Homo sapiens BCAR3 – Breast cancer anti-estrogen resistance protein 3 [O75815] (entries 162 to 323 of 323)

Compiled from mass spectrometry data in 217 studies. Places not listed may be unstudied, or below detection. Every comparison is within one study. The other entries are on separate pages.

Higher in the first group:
- covalent PIN1 inhibitor CL74 vs DMSO — cultured human cells — 1.4x (n=2)
- embryoid bodies vs iPSCs — embryoid bodies differentiated from human hi12 iPSCs vs human hi12 induced pluripotent stem cells — 2.9x (n=3)
- embryoid body differentiation vs undifferentiated stem cells — embryoid bodies differentiated from human H9 embryonic stem cells vs human H9 embryonic stem cells — 1.3x (n=3)
- auxin-induced UPF1 depletion (24 h) vs DMSO — human HCT116 cells with auxin-inducible degron-tagged UPF1 — 1.7x (n=4)
- MLN4924 (2 µM, 24 h) vs DMSO — human HEK293T cells — 2.2x (n=3)
- PHD2 and GSTP1 double knockout vs control — human HT29 colorectal cancer cells — 2x (n=3)
- day 7 of neuronal induction vs undifferentiated iPSCs — human iPSC-derived cells carrying doxycycline-inducible NGN2, cultured feeder-free — 1.9x (n=3)
- day 14 of neuronal induction vs undifferentiated iPSCs — human iPSC-derived cells carrying doxycycline-inducible NGN2, cultured feeder-free — 1.6x (n=3)
- day 4 of differentiation vs day 0 iPSCs — human Ff-I01 iPSCs differentiated into hepatocyte-like cells in 2D culture — 7.6x (n=2)
- day 7 of differentiation vs day 0 iPSCs — human Ff-I01 iPSCs differentiated into hepatocyte-like cells in 2D culture — 2.6x (n=3)
- erdafitinib-resistant vs parental — human JMSU1 bladder cancer cells — 2.4x (n=3)
- chronic BRAF-inhibitor resistant vs parental, both DMSO-treated — human K029A melanoma cells — 9x (n=3)
- FGF2 (24 h) vs control — human MCF-7 breast cancer cells — quantified only in FGF2 24 h (n=3)
- FGF4 (24 h) vs control — human MCF-7 breast cancer cells — quantified only in FGF4 24 h (n=3)
- PMA (96 h) vs untreated — human MO3.13 oligodendroglial cell line — 1.6x (n=3)
- PC3 prostate cancer cells vs benign RWPE-1 cells, both in MEM — human PC3 prostate cancer cells vs human RWPE-1 benign prostate epithelial cells — 2.7x (n=3)
- β-boswellic acid (50 µM, 48 h) vs untreated — human PC-3 prostate cancer cells — 1.9x (n=3)
- enlarged cells vs contact-inhibited cells, both in palbociclib for 6 days — human RPE1 cells arrested in G1 with palbociclib — 1.8x (n=3)
- rosiglitazone vs DMSO (4 days) — in vitro differentiated human SGBS adipocytes — 1.5x (n=4)
- IFNγ priming vs no priming, both infected with EPEC-0 for 2 h — human SNU-C5 colorectal cancer cells — 1.4x (n=2)
- DOT1L inhibitor plus EZH2 inhibitor vs DMSO — human SU-DHL-6 diffuse large B cell lymphoma cells — 1.5x (n=4)
- acidic pH 6.4 vs pH 7.4, both in hypoxia — human SW1222 colorectal cancer cells — 1.9x (n=3)
- 10 µM ALGERNON (72 h) vs untreated — human U251 glioblastoma cells — 2.7x (n=3)
- laminar vs oscillatory shear stress — human umbilical vein endothelial cells (HUVEC) cultured under flow or static conditions — 1.9x (n=4)
- 100 mM ethanol for 48 h vs untreated — human VL-17A cells (HepG2 derivative overexpressing alcohol dehydrogenase and CYP2E1) — 1.8x (n=5)
- miR-141 overexpression vs scrambled control — human WPMY-1 prostate stromal cells — 3.3x (n=3)

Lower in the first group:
- 6 Gy irradiation (48 h) vs untreated, in PBRM1 knockout cells — human 1BR3-hTERT immortalized fibroblasts — 1.6x (n=2)
- 22Rv1 prostate cancer cells vs benign RWPE-1 cells, both in MEM — human 22Rv1 prostate cancer cells vs human RWPE-1 benign prostate epithelial cells — quantified only in RWPE-1 MEM (n=3)
- vemurafenib (24 h) vs untreated — human A375 melanoma cells — 2.1x (n=3)
- CR-1-31-B (10 nM, 36 h) vs DMSO — human A375 melanoma cells — 1.9x (n=4)
- CR-1-31-B (10 nM, 36 h) vs DMSO — BRAF-inhibitor-resistant human A375R melanoma cells selected with PLX4032 — 2.1x (n=4)
- A. baumannii outer membrane vesicles (100 μg/ml, 3 h) vs PBS — human A549 lung epithelial cells — 1.8x (n=5)
- 14 days of differentiation (PBS) vs undifferentiated — human neural stem cells differentiated in culture for 14 days vs human neural stem cells in culture — 2x (n=3)
- SBDS siRNA vs AllStars control siRNA, 4 days — human foreskin fibroblast line hFF — 1.9x (n=3)
- 5 µM FRB56 vs untreated — patient-derived GNS166 glioma stem cells cultured as adherent neural stem cell cultures — 1.7x (n=4)
- gefitinib-resistant HCC827/GR vs parental HCC827 — human HCC827 lung adenocarcinoma cells — 2.6x (n=3)
- FLAG-UPF3A overexpression vs wild type — human HEK293 cells — quantified only in wild type (n=4)
- simvastatin (25 µM, 48 h) vs vehicle control — human HepG2 cells — quantified only in control (n=3, technical repeats)
- MVA infection (12 h) vs mock-infected — human HFFF-TERT telomerase-immortalised foreskin fibroblasts — 1.5x (n=2)
- MVA infection (18 h) vs mock-infected — human HFFF-TERT telomerase-immortalised foreskin fibroblasts — 1.7x (n=2)
- MVA infection with cytosine arabinoside (18 h) vs mock-infected — human HFFF-TERT telomerase-immortalised foreskin fibroblasts — 1.4x (n=2)
- narciclasine (24 h) vs DMSO — human HMC3 microglial cells — 1.5x (n=3)
- Torin2 (24 h) vs DMSO — human HMC3 microglial cells — 2.9x (n=3)
- miR-940 overexpression vs control pre-miR transfection — human HT-1080 fibrosarcoma cells — 1.5x (n=4)
- replicative senescent vs proliferative, both ATP-supplemented — NP-40-soluble fraction of human IMR90 lung fibroblasts — 1.5x (n=4)
- Inflachromene (5 days) vs untreated — proliferative early-passage human IMR90 lung fibroblasts — 1.6x (n=3)
- DMAG-17 (3 days) vs untreated — proliferative early-passage human IMR90 lung fibroblasts — 1.7x (n=3)
- day 1 vs day 0 of neuronal differentiation — H9 human embryonic stem cells differentiating into induced neurons by NGN2 induction — 2.7x (n=2)
- day 2 vs day 0 of neuronal differentiation — H9 human embryonic stem cells differentiating into induced neurons by NGN2 induction — 3.8x (n=2)
- day 4 vs day 0 of neuronal differentiation — H9 human embryonic stem cells differentiating into induced neurons by NGN2 induction — 3.7x (n=2)
- day 6 vs day 0 of neuronal differentiation — H9 human embryonic stem cells differentiating into induced neurons by NGN2 induction — 3.5x (n=2); this study has 3 more such comparisons
- iPSC 201B7 vs parental dermal fibroblasts — human induced pluripotent stem cells 201B7 vs human dermal fibroblasts HDF1388 in culture — 4x (n=3)
- pitavastatin (24 h) vs DMSO, in BRAF-inhibitor resistant cells — human K029A melanoma cells — 1.3x (n=3)
- differentiation day 3 (72 h) vs proliferating myoblasts (day -1) — immortalized human KM155C25 skeletal muscle satellite cells — 1.4x (n=3)
- differentiation day 4 (96 h) vs proliferating myoblasts (day -1) — immortalized human KM155C25 skeletal muscle satellite cells — 1.9x (n=3)
- LNCaP prostate cancer cells vs benign RWPE-1 cells, both in MEM — human LNCaP prostate cancer cells vs human RWPE-1 benign prostate epithelial cells — 3x (n=3)
- large cell neuroendocrine carcinoma vs adenocarcinoma — early-stage non-small cell lung cancer tumours — 1.4x (n=10)
- Melbourne Medium vs conventional DMEM, both in 2D culture — human MDA-MB-231 breast cancer cells — 1.7x (n=4)
- actinomycin D (18 h) vs untreated — human MDA-MB-231 breast cancer cells — quantified only in untreated (n=5)
- BMH-21 (18 h) vs untreated — human MDA-MB-231 breast cancer cells — 2.2x (n=5)
- 5 uM brequinar (24 h) vs DMSO — human PaTu-8902 pancreatic cancer cells — 1.4x (n=3)
- 500 nM brequinar (7 days) vs DMSO — human PaTu-8902 pancreatic cancer cells — 1.9x (n=3)
- 5 uM brequinar (7 days) vs DMSO — human PaTu-8902 pancreatic cancer cells — 1.7x (n=3)
- 500 nM brequinar (24 h) vs DMSO — human PaTu-8988T pancreatic cancer cells — 1.3x (n=3)
- 5 uM brequinar (24 h) vs DMSO — human PaTu-8988T pancreatic cancer cells — 2x (n=3)
- long-term zinc treatment vs untreated — human PC-3 prostate cancer cells — 4x (n=3)
- differentiation for 10 days vs undifferentiated, wild type — human SH-SY5Y neuroblastoma cells — 3.1x (n=3)
- 2% DMSO vs N2B27 medium without DMSO — human naive pluripotent stem cells differentiated in 2D culture toward trophectoderm — 1.5x
- 10 µM L41 (72 h) vs untreated — human U251 glioblastoma cells — 2x (n=3)

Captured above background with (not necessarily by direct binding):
- CD9-TurboID vs cytosolic TurboID, 30 min biotin — streptavidin pull-downs of biotinylated proteins from CD9-knockout human A549 lung epithelial cells — quantified only in CD9 uninfected 30 min (n=3)
- CD9-TurboID vs cytosolic TurboID, 60 min biotin — streptavidin pull-downs of biotinylated proteins from CD9-knockout human A549 lung epithelial cells — quantified only in CD9 uninfected 60 min (n=3)
- BirA-TAZ pull-down vs BirA empty — streptavidin BioID pull-downs from human LX-2 hepatic stellate cells — quantified only in BirA-TAZ (n=3)
- Tks5-BirA* pull-down vs BirA* alone pull-down — avidin pull-downs of biotinylated proteins from human MDA-MB-231 breast cancer cells stably expressing BirA* fusions, grown on gelatin with biotin — 2.8x (n=2)
- DeltaPX-Tks5-BirA* pull-down vs BirA* alone pull-down — avidin pull-downs of biotinylated proteins from human MDA-MB-231 breast cancer cells stably expressing BirA* fusions, grown on gelatin with biotin — 3x (n=2)

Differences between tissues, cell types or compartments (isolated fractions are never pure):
- fibroblasts vs iPSCs — Homo sapiens — 5.5x higher (n=3)
- foreskin fibroblasts vs H9 embryonic stem cells — Homo sapiens — 2.6x higher (n=3)
- foreskin fibroblasts vs HS980 embryonic stem cells — Homo sapiens — 1.5x higher (n=3)
- HepG2 cells vs PH5CH hepatocytes — Homo sapiens — 14x lower (n=3)
- HLE cells vs PH5CH hepatocytes — Homo sapiens — 4.1x lower (n=3)

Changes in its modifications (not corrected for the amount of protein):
- S164 phosphorylation (O75815): USP7 inhibitor (2 h) vs untreated — human retinal pigment epithelial cells — 7.2x higher (n=3)
- S164 phosphorylation (O75815): USP7 inhibitor (4 h) vs untreated — human retinal pigment epithelial cells — 8.1x higher (n=2)
- S179 phosphorylation (O75815): DYRK1A(WT)-SFB overexpression vs parental — human RPE-1 retinal pigment epithelial cells — 1.9x lower (n=4)
- S179 phosphorylation (O75815): kinase-dead DYRK1A(K188R)-SFB vs wild-type DYRK1A-SFB overexpression — human RPE-1 retinal pigment epithelial cells — 1.4x higher (n=4)
- S182 phosphorylation (O75815): MRTX1257 (24 h) vs DMSO — human MIA PaCa-2 pancreatic cancer cells — 1.4x lower (n=4)
- S182 phosphorylation (O75815): 10% serum (10 min) vs untreated — human ML-1 cells — 23x lower (n=4)
- S24 phosphorylation (O75815): 10% serum (10 min) vs untreated — human BT-474 cells — 9.4x lower (n=4)
- S290 phosphorylation (O75815): 10% serum (10 min) vs untreated — human cardiac myocytes (HCM) in culture — 1.9x higher (n=4)
- S290 phosphorylation (O75815): MRTX1257 (24 h) vs DMSO — human NCI-H358 lung cancer cells — 1.8x lower (n=4)
- S290 phosphorylation (O75815): Salmonella infection (30 min) vs uninfected — human HCT116 cells — 1.7x higher (n=3)
- S290 phosphorylation (O75815): Salmonella infection (2 h) vs uninfected — human HCT116 cells — 1.5x higher (n=3)
- S290 phosphorylation (O75815): vvDD-IL2 vaccinia virus infection vs mock — human PANC-1 pancreatic carcinoma cells — 1.6x lower (n=4)
- S290 phosphorylation (O75815): USP7 inhibitor (2 h) vs untreated — human retinal pigment epithelial cells — 1.3x higher (n=3)
- S290 phosphorylation (O75815): USP7 inhibitor (4 h) vs untreated — human retinal pigment epithelial cells — 1.4x higher (n=2)
- S290 phosphorylation (O75815): okadaic acid vs untreated — human retinal pigment epithelial cells — 1.6x higher (n=3)
- S290 phosphorylation (O75815): 2 µM rosiglitazone vs solvent control — differentiated human SGBS adipocytes at day 12 — 5.6x higher (n=4)
- S290 phosphorylation (O75815): differentiated adipocytes (solvent) vs preadipocytes — differentiated human SGBS adipocytes at day 12 vs human SGBS preadipocytes — 6.8x lower (n=4)
- S290 phosphorylation (O75815): LB-100 (4 µM, 12 h) vs untreated — human SW-480 colorectal adenocarcinoma cells — 4.4x higher (n=4)
- S317 phosphorylation (O75815): 10% serum (10 min) vs untreated — human cardiac myocytes (HCM) in culture — 15x lower (n=4)
- S317 phosphorylation (O75815): 2 µM rosiglitazone vs solvent control — differentiated human SGBS adipocytes at day 12 — 1.9x lower (n=4)
- S317 phosphorylation (O75815): differentiated adipocytes (solvent) vs preadipocytes — differentiated human SGBS adipocytes at day 12 vs human SGBS preadipocytes — 5x higher (n=4)
- S32 phosphorylation (O75815): 10 µM ALGERNON (72 h) vs untreated — human U251 glioblastoma cells — 3.2x higher (n=4)
- S338 phosphorylation (O75815): hypoxia and glucose deprivation vs normoxia and glucose-replete — human 5637 bladder cancer cells — 3.3x higher (n=3)
- S363 phosphorylation (O75815): 10% serum (10 min) vs untreated — human BT-474 cells — 2x higher (n=4)
- S363 phosphorylation (O75815): 10% serum (10 min) vs untreated — human DLD-1 cells — 3.4x higher (n=4)
- S363 phosphorylation (O75815): 10% serum (10 min) vs untreated — human ML-1 cells — 1.9x higher (n=4)
- S370 phosphorylation (O75815): hypoxia and glucose deprivation vs normoxia and glucose-replete — human 5637 bladder cancer cells — 2.6x higher (n=3)
- S370 phosphorylation (O75815): CT45 siRNA vs control siRNA, untreated — human 59M ovarian cancer cells — 3x lower (n=4)
- S370 phosphorylation (O75815): 10% serum (10 min) vs untreated — human cardiac myocytes (HCM) in culture — 1.6x lower (n=4)
- S370 phosphorylation (O75815): cisplatin for 24 h vs untreated, V5-CT45 cells — human OVCAR5 ovarian cancer cells — quantified only in CT45 untreated (n=4)
- S370 phosphorylation (O75815): 2 µM rosiglitazone vs solvent control — differentiated human SGBS adipocytes at day 12 — 1.7x lower (n=4)
- S370 phosphorylation (O75815): differentiated adipocytes (solvent) vs preadipocytes — differentiated human SGBS adipocytes at day 12 vs human SGBS preadipocytes — 2.1x higher (n=4)
- S370 phosphorylation (O75815): hypoxia and glucose deprivation vs normoxia and glucose-replete — human T24 bladder cancer cells — 1.7x higher (n=3)
- S370 phosphorylation (O75815): 10 µM L41 (72 h) vs untreated — human U251 glioblastoma cells — 1.7x lower (n=4)
- S375 phosphorylation (O75815): CT45 siRNA vs control siRNA, untreated — human 59M ovarian cancer cells — 1.8x lower (n=4)
- S375 phosphorylation (O75815): 10% serum (10 min) vs untreated — human cardiac myocytes (HCM) in culture — 3.5x lower (n=4)
- S375 phosphorylation (O75815): MRTX1257 (24 h) vs DMSO — human NCI-H358 lung cancer cells — 1.3x lower (n=4)
- S375 phosphorylation (O75815): MRTX1257 (72 h) vs DMSO — human NCI-H358 lung cancer cells — 2x lower (n=4)
- S375 phosphorylation (O75815): 10% serum (10 min) vs untreated — human HaCaT cells — 1.9x lower (n=4)
- S375 phosphorylation (O75815): Salmonella infection (30 min) vs uninfected — human HCT116 cells — 3.6x lower (n=3)
- S375 phosphorylation (O75815): Salmonella infection for 2 h vs 30 min — human HCT116 cells — 2.6x higher (n=3)
- S375 phosphorylation (O75815): 10% serum (10 min) vs untreated — human MIA PaCa-2 cells — 1.6x lower (n=4)
- S375 phosphorylation (O75815): 10% serum (10 min) vs untreated — human ML-1 cells — 3.7x lower (n=4)
- S375 phosphorylation (O75815): DYRK1B-SFB overexpression (doxycycline, 36 h) vs DYRK1B control line — human RPE1 epithelial cells — 1.4x lower (n=2)
- S375 phosphorylation (O75815): DYRK1A(WT)-SFB overexpression vs parental — human RPE-1 retinal pigment epithelial cells — 2.4x lower (n=4)
- S375 phosphorylation (O75815): kinase-dead DYRK1A(K188R)-SFB vs wild-type DYRK1A-SFB overexpression — human RPE-1 retinal pigment epithelial cells — 1.4x higher (n=4)
- S375 phosphorylation (O75815): differentiated adipocytes (solvent) vs preadipocytes — differentiated human SGBS adipocytes at day 12 vs human SGBS preadipocytes — 1.8x higher (n=4)
- S375 phosphorylation (O75815): 4 days vs 0 min of differentiation — human pluripotent stem cells differentiating into cerebral organoids — 1.4x higher (n=4)
- S375 phosphorylation (O75815): 8 days vs 0 min of differentiation — human pluripotent stem cells differentiating into cerebral organoids — 2.7x higher (n=4)
- S383 phosphorylation (O75815): USP7 inhibitor (2 h) vs untreated — human retinal pigment epithelial cells — 1.9x higher (n=3)
- S383 phosphorylation (O75815): USP7 inhibitor (4 h) vs untreated — human retinal pigment epithelial cells — 1.9x higher (n=2)
- S383 phosphorylation (O75815): okadaic acid vs untreated — human retinal pigment epithelial cells — 1.4x higher (n=3)
- S395 phosphorylation (O75815): hypoxia and glucose deprivation vs normoxia and glucose-replete — human 5637 bladder cancer cells — 2.5x higher (n=3)
- S395 phosphorylation (O75815): 10% serum (10 min) vs untreated — human DLD-1 cells — 2.5x lower (n=4)
- S395 phosphorylation (O75815): 2 µM rosiglitazone vs solvent control — differentiated human SGBS adipocytes at day 12 — 3.9x lower (n=4)
- S76 phosphorylation (O75815): 2 µM rosiglitazone vs solvent control — differentiated human SGBS adipocytes at day 12 — 4.5x lower (n=4)
- S76 phosphorylation (O75815): LB-100 (4 µM, 12 h) vs untreated — human SW-480 colorectal adenocarcinoma cells — 2.6x higher (n=4)
- S78 phosphorylation (O75815): 10% serum (10 min) vs untreated — human BT-474 cells — 9.6x higher (n=4)
- S78 phosphorylation (O75815): MRTX1257 (24 h) vs DMSO — human NCI-H358 lung cancer cells — 1.8x lower (n=4)
- S78 phosphorylation (O75815): brigatinib (2.5 µM, 24 h) vs untreated — human OVCAR-8 ovarian cancer cells — 2x lower (n=3)
- S83 phosphorylation (O75815): 10% serum (10 min) vs untreated — human BT-474 cells — 1.5x higher (n=4)
- S83 phosphorylation (O75815): 10% serum (10 min) vs untreated — human DLD-1 cells — 1.6x higher (n=4)
- S83 phosphorylation (O75815): MRTX1257 (72 h) vs DMSO — human NCI-H358 lung cancer cells — 1.7x lower (n=4)
- S83 phosphorylation (O75815): erdafitinib-resistant vs parental — human JMSU1 bladder cancer cells — 4.5x higher (n=3)
- S83 phosphorylation (O75815): brigatinib (2.5 µM, 24 h) vs untreated — human OVCAR-8 ovarian cancer cells — 1.9x lower (n=3)
- S83 phosphorylation (O75815): LB-100 (4 µM, 12 h) vs untreated — human SW-480 colorectal adenocarcinoma cells — 2.1x higher (n=4)
- S83 phosphorylation (O75815): hypoxia and glucose deprivation vs normoxia and glucose-replete — human T24 bladder cancer cells — 2.2x lower (n=3)
- S93 phosphorylation (O75815): USP7 inhibitor (2 h) vs untreated — human retinal pigment epithelial cells — 1.5x higher (n=3)
- S93 phosphorylation (O75815): USP7 inhibitor (4 h) vs untreated — human retinal pigment epithelial cells — 1.6x higher (n=2)
- S93 phosphorylation (O75815): okadaic acid vs untreated — human retinal pigment epithelial cells — 1.6x higher (n=3)
- T130 phosphorylation (O75815): 10% serum (10 min) vs untreated — human HaCaT cells — 8x lower (n=4)
- T130 phosphorylation (O75815): vvDD-IL2 vaccinia virus infection vs mock — human PANC-1 pancreatic carcinoma cells — 1.8x lower (n=4)
- T130 phosphorylation (O75815): LB-100 (4 µM, 12 h) vs untreated — human SW-480 colorectal adenocarcinoma cells — 1.9x higher (n=4)
- T50 phosphorylation (O75815): LB-100 (4 µM, 12 h) vs untreated — human SW-480 colorectal adenocarcinoma cells — 4x higher (n=4)
- T50 phosphorylation (O75815): 10 µM ALGERNON (72 h) vs untreated — human U251 glioblastoma cells — 2.5x higher (n=4)
- Y117 phosphorylation (O75815): brigatinib (2.5 µM, 1 h) vs untreated — human OVCAR-8 ovarian cancer cells — 2x higher (n=3)
- Y117 phosphorylation (O75815): brigatinib (2.5 µM, 24 h) vs untreated — human OVCAR-8 ovarian cancer cells — 1.5x higher (n=3)
- Y266 phosphotyrosine (O75815): dasatinib (2 h) vs untreated — human 786-O renal cell carcinoma cells — 9.3x lower (n=2)
- Y266 phosphorylation (O75815): osimertinib-resistant AZR4 vs sensitive parental, both DMSO-treated — human H1975 lung adenocarcinoma cells — 2x lower (n=3)
- Y266 phosphorylation (O75815): brigatinib (2.5 µM, 1 h) vs untreated — human OVCAR-8 ovarian cancer cells — 2x higher (n=3)
- Y266 phosphotyrosine (O75815): BTK L528W vs wild-type BTK, both DMSO-treated — human TMD8 lymphoma cells expressing BTK — 1.3x higher (n=2)
- Y266 phosphotyrosine (O75815): pirtobrutinib vs DMSO in BTK L528W cells — human TMD8 lymphoma cells expressing BTK — 3x lower (n=3)
- Y42 phosphorylation (O75815): 10% serum (10 min) vs untreated — human cardiac myocytes (HCM) in culture — 3.4x higher (n=4)